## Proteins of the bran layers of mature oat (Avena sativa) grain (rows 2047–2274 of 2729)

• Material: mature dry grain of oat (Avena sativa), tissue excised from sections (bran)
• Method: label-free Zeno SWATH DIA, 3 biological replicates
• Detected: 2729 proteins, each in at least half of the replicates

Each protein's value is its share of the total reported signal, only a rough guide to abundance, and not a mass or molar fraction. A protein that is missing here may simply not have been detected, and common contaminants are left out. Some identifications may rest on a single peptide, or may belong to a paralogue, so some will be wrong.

Rank	Gene	Protein name	Organism	Amount (ppm)
2047	PRT6	E3 ubiquitin-protein ligase PRT6	Arabidopsis thaliana	24
2048	SEC23	Protein transport protein SEC23	Debaryomyces hansenii	24
2049	Os03g0668900	Acidic leucine-rich nuclear phosphoprotein 32-related protein 2	Oryza sativa	24
2050	AVESA.00001b.r3.4Ag0001169	uncharacterized		24
2051	GLY3	Persulfide dioxygenase ETHE1 homolog, mitochondrial	Arabidopsis thaliana	24
2052	eif2b2	Translation initiation factor eIF2B subunit beta	Dictyostelium discoideum	24
2053	emc4	ER membrane protein complex subunit 4	Xenopus laevis	24
2054	AVESA.00001b.r3.1Ag0001675	uncharacterized		24
2055	GSNAP	Gamma-soluble NSF attachment protein	Arabidopsis thaliana	24
2056	GWD3	Phosphoglucan, water dikinase, chloroplastic	Oryza sativa	24
2057	SPBC1711.16	Uncharacterized WD repeat-containing protein C17D11.16	Schizosaccharomyces pombe	24
2058	HOX4	Homeobox-leucine zipper protein HOX4	Oryza sativa	24
2059	NAGLU	Alpha-N-acetylglucosaminidase	Arabidopsis thaliana	24
2060	GRXS7	Monothiol glutaredoxin-S7, chloroplastic	Oryza sativa	24
2061	AVESA.00001b.r3.7Dg0002595	uncharacterized		24
2062	TUBA1	Tubulin alpha-1 chain	Pisum sativum	24
2063	Os02g0576700	NAP1-related protein 2	Oryza sativa	24
2064	GET3B	ATPase GET3B	Arabidopsis thaliana	24
2065	ABC1	Protein ABC transporter 1, mitochondrial	Arabidopsis thaliana	23
2066	COQ3	Ubiquinone biosynthesis O-methyltransferase, mitochondrial	Arabidopsis thaliana	23
2067	ARF	ADP-ribosylation factor	Ajellomyces capsulatus	23
2068	BXL2	Probable beta-D-xylosidase 2	Arabidopsis thaliana	23
2069	At3g05520	F-actin-capping protein subunit alpha	Arabidopsis thaliana	23
2070	At2g33840	Tyrosine--tRNA ligase 1, cytoplasmic	Arabidopsis thaliana	23
2071	tatdn1	Deoxyribonuclease TATDN1	Xenopus laevis	23
2072	PMA1	Plasma membrane ATPase 1	Nicotiana plumbaginifolia	23
2073	UBL5	Ubiquitin-like protein 5	Arabidopsis thaliana	23
2074	AVESA.00001b.r3.5Ag0000454	uncharacterized		23
2075	RSP5	Flagellar radial spoke protein 5	Chlamydomonas reinhardtii	23
2076	NRP	DCD domain-containing protein NRP	Arabidopsis thaliana	23
2077	SUN2	SUN domain-containing protein 2	Arabidopsis thaliana	23
2078	NRPB1	DNA-directed RNA polymerase II subunit RPB1	Arabidopsis thaliana	23
2079	BGLU12	Beta-glucosidase 12	Oryza sativa	23
2080	AVESA.00001b.r3.1Dg0003320	uncharacterized		23
2081	ATP5E	ATP synthase subunit epsilon, mitochondrial	Zea mays	23
2082	MSRB1	Peptide methionine sulfoxide reductase B1, chloroplastic	Oryza sativa	23
2083	APX4	Probable L-ascorbate peroxidase 4, peroxisomal	Oryza sativa	23
2084	SURF1	Surfeit locus protein 1	Arabidopsis thaliana	23
2085	HLB1	Protein HLB1	Arabidopsis thaliana	23
2086	GSH2	Glutathione synthetase, chloroplastic	Brassica juncea	23
2087	ATJ10	Chaperone protein dnaJ 10	Arabidopsis thaliana	23
2088	AP2M	AP-2 complex subunit mu	Arabidopsis thaliana	23
2089	Xab2	Pre-mRNA-splicing factor SYF1	Mus musculus	23
2090	SMD3B	Small nuclear ribonucleoprotein SmD3b	Arabidopsis thaliana	23
2091	CFIS2	Pre-mRNA cleavage factor Im 25 kDa subunit 2	Arabidopsis thaliana	23
2092	scy1	Probable inactive serine/threonine-protein kinase scy1	Dictyostelium discoideum	23
2093	RHM1	Trifunctional UDP-glucose 4,6-dehydratase/UDP-4-keto-6-deoxy-D-glucose 3,5-epimerase/UDP-4-keto-L-rhamnose-reductase RHM1	Arabidopsis thaliana	23
2094	UGT80A2	Sterol 3-beta-glucosyltransferase UGT80A2	Arabidopsis thaliana	23
2095	NERD	Zinc finger CCCH domain-containing protein 19	Arabidopsis thaliana	23
2096	AGO4B	Protein argonaute 4B	Oryza sativa	23
2097	SMC1	Structural maintenance of chromosomes protein 1	Arabidopsis thaliana	23
2098	HMA1	Probable cadmium/zinc-transporting ATPase HMA1, chloroplastic	Arabidopsis thaliana	23
2099	RAE1	Protein RAE1	Arabidopsis thaliana	23
2100	PDIL5-2	Protein disulfide isomerase-like 5-2	Oryza sativa	23
2101	IDH1	Isocitrate dehydrogenase [NAD] regulatory subunit 1, mitochondrial	Arabidopsis thaliana	23
2102	GST23	Glutathione transferase GST 23	Zea mays	23
2103	PLC2	Phosphoinositide phospholipase C 2	Arabidopsis thaliana	23
2104	SPCC1672.07	U3 small nucleolar RNA-associated protein 21 homolog	Schizosaccharomyces pombe	23
2105	PREP1	Presequence protease 1, chloroplastic/mitochondrial	Arabidopsis thaliana	23
2106	MAP1A	Methionine aminopeptidase 1A	Arabidopsis thaliana	23
2107	RFC2	Replication factor C subunit 2	Oryza sativa	22
2108	trpD	Anthranilate phosphoribosyltransferase	Thermoanaerobacter pseudethanolicus	22
2109	VPS33	Vacuolar protein-sorting-associated protein 33 homolog	Arabidopsis thaliana	22
2110	VPS28-1	Vacuolar protein sorting-associated protein 28 homolog 1	Arabidopsis thaliana	22
2111	AVESA.00001b.r3.6Ag0001357	uncharacterized		22
2112	Os01g0794400	Probable nucleoredoxin 2	Oryza sativa	22
2113	At1g14650	Probable splicing factor 3A subunit 1	Arabidopsis thaliana	22
2114	WHY2	Single-stranded DNA-binding protein WHY2, mitochondrial	Arabidopsis thaliana	22
2115	COPZ2	Coatomer subunit zeta-2	Oryza sativa	22
2116	PUR3	Phosphoribosylglycinamide formyltransferase, chloroplastic	Vigna unguiculata	22
2117	EDR1	Serine/threonine-protein kinase EDR1	Arabidopsis thaliana	22
2118	emg-1	Ribosomal RNA small subunit methyltransferase nep-1	Caenorhabditis elegans	22
2119	MPK3	Mitogen-activated protein kinase 3	Oryza sativa	22
2120	AAE17	Probable acyl-activating enzyme 17, peroxisomal	Arabidopsis thaliana	22
2121	CRT3	Calreticulin-3	Arabidopsis thaliana	22
2122	SPT16	FACT complex subunit SPT16	Oryza sativa	22
2123	FLXL1	Protein FLX-like 1	Arabidopsis thaliana	22
2124	At5g19680	Protein phosphatase 1 regulatory inhibitor subunit PPP1R7 homolog	Arabidopsis thaliana	22
2125	At5g67130	PI-PLC X domain-containing protein At5g67130	Arabidopsis thaliana	22
2126	AVESA.00001b.r3.5Dg0001289	uncharacterized		22
2127	At1g74320	Probable choline kinase 2	Arabidopsis thaliana	22
2128	VIP2	Probable NOT transcription complex subunit VIP2	Nicotiana benthamiana	22
2129	MKK1	Mitogen-activated protein kinase kinase 1	Oryza sativa	22
2130	SDF2	Stromal cell-derived factor 2-like protein	Arabidopsis thaliana	22
2131	TMN1	Transmembrane 9 superfamily member 1	Arabidopsis thaliana	22
2132	SWD1	COMPASS component SWD1	Saccharomyces cerevisiae	22
2133	Os02g0677700	Zinc finger CCCH domain-containing protein 17	Oryza sativa	22
2134	UBP2	Ubiquitin carboxyl-terminal hydrolase 2	Arabidopsis thaliana	22
2135	APUM1	Pumilio homolog 1	Arabidopsis thaliana	22
2136	ASE1	Amidophosphoribosyltransferase 1, chloroplastic	Arabidopsis thaliana	22
2137	REP	Rab escort protein 1	Arabidopsis thaliana	22
2138	CYP18-2	Peptidyl-prolyl cis-trans isomerase CYP18-2	Arabidopsis thaliana	22
2139	Os07g0607800	Acidic leucine-rich nuclear phosphoprotein 32-related protein 1	Oryza sativa	22
2140	NUP98A	Nuclear pore complex protein NUP98A	Arabidopsis thaliana	22
2141	NRPB2	DNA-directed RNA polymerase II subunit 2	Arabidopsis thaliana	22
2142	CIGR2	Chitin-inducible gibberellin-responsive protein 2	Oryza sativa	22
2143	FYPP3	Phytochrome-associated serine/threonine-protein phosphatase 3	Arabidopsis thaliana	22
2144	aifA	Apoptosis-inducing factor homolog A	Dictyostelium discoideum	22
2145	CPK24	Calcium-dependent protein kinase 24	Oryza sativa	22
2146	PRMT5	Protein arginine N-methyltransferase 5	Oryza sativa	22
2147	FIP1	GEM-like protein 1	Arabidopsis thaliana	22
2148	PER52	Peroxidase 52	Arabidopsis thaliana	22
2149	FTA	Protein farnesyltransferase/geranylgeranyltransferase type-1 subunit alpha	Pisum sativum	21
2150	SGS3	Protein SUPPRESSOR OF GENE SILENCING 3	Solanum lycopersicum	21
2151	RABA5D	Ras-related protein RABA5d	Arabidopsis thaliana	21
2152	AVESA.00001b.r3.5Ag0003106	uncharacterized		21
2153	MJ1232	Uncharacterized protein MJ1232	Methanocaldococcus jannaschii	21
2154	HTR4	Histone H3.3	Arabidopsis thaliana	21
2155	PRP31	U4/U6 small nuclear ribonucleoprotein Prp31 homolog	Arabidopsis thaliana	21
2156	RBP47B'	Polyadenylate-binding protein RBP47B'	Arabidopsis thaliana	21
2157	CCOAOMT1	Caffeoyl-CoA O-methyltransferase 1	Zea mays	21
2158	CRK6	Cysteine-rich receptor-like protein kinase 6	Arabidopsis thaliana	21
2159	UGGT	UDP-glucose:glycoprotein glucosyltransferase	Arabidopsis thaliana	21
2160	NMCP1A	Nuclear matrix constituent protein 1a	Oryza sativa	21
2161	EBM	Mannosylglycoprotein endo-beta-mannosidase	Lilium longiflorum	21
2162	APX1	L-ascorbate peroxidase 1, cytosolic	Oryza sativa	21
2163	AVESA.00001b.r3.5Ag0001568	uncharacterized		21
2164	RER1B	Protein RER1B	Arabidopsis thaliana	21
2165	BGLU7	Beta-glucosidase 7	Oryza sativa	21
2166	PP2A4	Serine/threonine-protein phosphatase PP2A-4 catalytic subunit	Oryza sativa	21
2167	AVESA.00001b.r3.4Cg0000192	uncharacterized		21
2168	KEG	E3 ubiquitin-protein ligase KEG	Arabidopsis thaliana	21
2169	Gbp4	Guanylate-binding protein 4	Mus musculus	21
2170	DAPA2	4-hydroxy-tetrahydrodipicolinate synthase 2, chloroplastic	Triticum aestivum	21
2171	PLS1	1-acyl-sn-glycerol-3-phosphate acyltransferase PLS1	Zea mays	21
2172	API5	Apoptosis inhibitor 5-like protein API5	Oryza sativa	21
2173	VPS32.1	Vacuolar protein sorting-associated protein 32 homolog 1	Arabidopsis thaliana	20
2174	AVESA.00001b.r3.3Ag0001552	uncharacterized		20
2175	Hgh1	Protein HGH1 homolog	Rattus norvegicus	20
2176	AVESA.00001b.r3.5Cg0002454	uncharacterized		20
2177	MDHG	Malate dehydrogenase, glyoxysomal	Citrullus lanatus	20
2178	At2g30000	PHD finger-like domain-containing protein 5A	Arabidopsis thaliana	20
2179	psuG	Pseudouridine-5'-phosphate glycosidase	Caldanaerobacter subterraneus	20
2180	PDLP2	Plasmodesmata-located protein 2	Arabidopsis thaliana	20
2181	TRI1	Protein TRI1	Saccharomyces cerevisiae	20
2182	PA200	Proteasome activator subunit 4	Arabidopsis thaliana	20
2183	FCA	Flowering time control protein FCA	Oryza sativa	20
2184	PHOS32	Universal stress protein PHOS32	Arabidopsis thaliana	20
2185	CPK1	Calcium-dependent protein kinase 1	Oryza sativa	20
2186	GAPN	NADP-dependent glyceraldehyde-3-phosphate dehydrogenase	Triticum aestivum	20
2187	Os10g0521000	Probable trehalase	Oryza sativa	20
2188	Os01g0197200	DEAD-box ATP-dependent RNA helicase 20	Oryza sativa	20
2189	FKBP43	Peptidyl-prolyl cis-trans isomerase FKBP43	Arabidopsis thaliana	20
2190	TIM50	Mitochondrial import inner membrane translocase subunit TIM50	Arabidopsis thaliana	20
2191	pgk2	2-phosphoglycerate kinase	Methanopyrus kandleri	20
2192	AVESA.00001b.r3.6Ag0001559	uncharacterized		20
2193	AVESA.00001b.r3.2Dg0003566	uncharacterized		20
2194	SLY1	SEC1 family transport protein SLY1	Oryza sativa	20
2195	TIM10	Mitochondrial import inner membrane translocase subunit TIM10	Arabidopsis thaliana	20
2196	DDB_G0277951	PITH domain-containing protein 1	Dictyostelium discoideum	20
2197	ALS1	Acetolactate synthase 1, chloroplastic	Oryza sativa	20
2198	srprb	Signal recognition particle receptor subunit beta	Dictyostelium discoideum	20
2199	NET4A	Protein NETWORKED 4A	Arabidopsis thaliana	20
2200	CCR4-1	Carbon catabolite repressor protein 4 homolog 1	Arabidopsis thaliana	20
2201	MAOM	NAD-dependent malic enzyme, mitochondrial	Solanum tuberosum	20
2202	ECH2	Enoyl-CoA hydratase 2, peroxisomal	Arabidopsis thaliana	20
2203	DAO	2-oxoglutarate-dependent dioxygenase DAO	Oryza sativa	20
2204	AVESA.00001b.r3.3Ag0000718	uncharacterized		20
2205	AVESA.00001b.r3.5Ag0001405	uncharacterized		20
2206	RPI2	Probable ribose-5-phosphate isomerase 2	Arabidopsis thaliana	20
2207	tstF	TSET complex member tstF	Dictyostelium discoideum	20
2208	ACD11	Accelerated cell death 11	Arabidopsis thaliana	20
2209	CID11	Polyadenylate-binding protein-interacting protein 11	Arabidopsis thaliana	20
2210	AGDP1	Protein AGENET DOMAIN (AGD)-CONTAINING P1	Arabidopsis thaliana	20
2211	PAE7	Pectin acetylesterase 7	Arabidopsis thaliana	20
2212	MAP65-1	65-kDa microtubule-associated protein 1	Arabidopsis thaliana	20
2213	DCD1	D-cysteine desulfhydrase 1, mitochondrial	Oryza sativa	19
2214	AVESA.00001b.r3.5Cg0000221	uncharacterized		19
2215	Os07g0195400	Phosphoacetylglucosamine mutase	Oryza sativa	19
2216	At2g18990	Thioredoxin domain-containing protein 9 homolog	Arabidopsis thaliana	19
2217	At4g08350	Putative transcription elongation factor SPT5 homolog 1	Arabidopsis thaliana	19
2218	Tf2-12	Transposon Tf2-12 polyprotein	Schizosaccharomyces pombe	19
2219	Os06g0170500	Zinc finger CCCH domain-containing protein 40	Oryza sativa	19
2220	AVESA.00001b.r3.2Cg0001039	uncharacterized		19
2221	VPS9A	Vacuolar protein sorting-associated protein 9A	Oryza sativa	19
2222	PIP1-5	Aquaporin PIP1-5	Zea mays	19
2223	NCA1	Protein NCA1	Arabidopsis thaliana	19
2224	PFK5	ATP-dependent 6-phosphofructokinase 5, chloroplastic	Arabidopsis thaliana	19
2225	OST3	Probable dolichyl-diphosphooligosaccharide--protein glycosyltransferase subunit 3	Oryza sativa	19
2226	OFUT1	O-fucosyltransferase 1	Arabidopsis thaliana	19
2227	MPK5	Mitogen-activated protein kinase 5	Oryza sativa	19
2228	At3g47200	UPF0481 protein At3g47200	Arabidopsis thaliana	19
2229	RTNLB21	Reticulon-like protein B21	Arabidopsis thaliana	19
2230	TRPA1	Tryptophan synthase alpha chain	Arabidopsis thaliana	19
2231	PEX14	Peroxisomal membrane protein PEX14	Arabidopsis thaliana	19
2232	MSSP2	Monosaccharide-sensing protein 2	Arabidopsis thaliana	19
2233	AVESA.00001b.r3.1Dg0001983	uncharacterized		19
2234	AVESA.00001b.r3.7Dg0001903	uncharacterized		19
2235	At5g56410	Putative FBD-associated F-box protein At5g56410	Arabidopsis thaliana	19
2236	AVESA.00001b.r3.3Ag0001939	uncharacterized		19
2237	SYP132	Syntaxin-132	Arabidopsis thaliana	19
2238	Tsr1	Pre-rRNA-processing protein TSR1 homolog	Mus musculus	19
2239	AAH	Probable allantoate deiminase	Oryza sativa	19
2240	NRPE1	DNA-directed RNA polymerase V subunit 1	Arabidopsis thaliana	19
2241	RBG3	Glycine-rich RNA-binding protein 3, mitochondrial	Arabidopsis thaliana	19
2242	PAP27	Probable inactive purple acid phosphatase 27	Arabidopsis thaliana	19
2243	AVESA.00001b.r3.1Ag0000831	uncharacterized		18
2244	PDS5	Sister chromatid cohesion protein PDS5	Saccharomyces cerevisiae	18
2245	LSG1-2	GTPase LSG1-2	Arabidopsis thaliana	18
2246	UTR3	UDP-galactose/UDP-glucose transporter 3	Arabidopsis thaliana	18
2247	SBT1.7	Subtilisin-like protease SBT1.7	Arabidopsis thaliana	18
2248	RH40	DEAD-box ATP-dependent RNA helicase 40	Arabidopsis thaliana	18
2249	RPN8A	26S proteasome non-ATPase regulatory subunit 7 homolog A	Arabidopsis thaliana	18
2250	NAA25	N-terminal acetyltransferase B complex auxiliary subunit NAA25	Arabidopsis thaliana	18
2251	COG6	Conserved oligomeric Golgi complex subunit 6	Arabidopsis thaliana	18
2252	At5g45920	GDSL esterase/lipase At5g45920	Arabidopsis thaliana	18
2253	Os01g0257400	Zinc finger CCCH domain-containing protein 5	Oryza sativa	18
2254	PER2	Peroxidase 2	Zea mays	18
2255	IAN9	Immune-associated nucleotide-binding protein 9	Arabidopsis thaliana	18
2256	Nemf	Ribosome quality control complex subunit NEMF	Mus musculus	18
2257	hddc2	5'-deoxynucleotidase HDDC2	Danio rerio	18
2258	eif2b1	Translation initiation factor eIF2B subunit alpha	Dictyostelium discoideum	18
2259	IDHC	Isocitrate dehydrogenase [NADP]	Nicotiana tabacum	18
2260	AVESA.00001b.r3.7Cg0000167	uncharacterized		18
2261	FREE1	Protein FREE1	Arabidopsis thaliana	18
2262	VIP3	Probable prefoldin subunit 4	Avena sativa	18
2263	BRIX1-2	Ribosome biogenesis protein BRX1 homolog 2	Arabidopsis thaliana	18
2264	CTN	Splicing factor Cactin	Arabidopsis thaliana	18
2265	rpap3	RNA polymerase II-associated protein 3	Xenopus laevis	18
2266	CSE	Caffeoylshikimate esterase	Arabidopsis thaliana	18
2267	pak1ip1	p21-activated protein kinase-interacting protein 1-like	Danio rerio	18
2268	FDM2	Factor of DNA methylation 2	Arabidopsis thaliana	18
2269	abkC	Probable serine/threonine-protein kinase abkC	Dictyostelium discoideum	18
2270	Os01g0681900	Glutamate synthase 1 [NADH], chloroplastic	Oryza sativa	18
2271	MDAR5	Monodehydroascorbate reductase 5, chlorplastic	Oryza sativa	18
2272	PFD5	Prefoldin subunit 5	Arabidopsis thaliana	18
2273	BIG5	Brefeldin A-inhibited guanine nucleotide-exchange protein 5	Arabidopsis thaliana	18
2274	ACS	Acetyl-coenzyme A synthetase, chloroplastic/glyoxysomal	Arabidopsis thaliana	18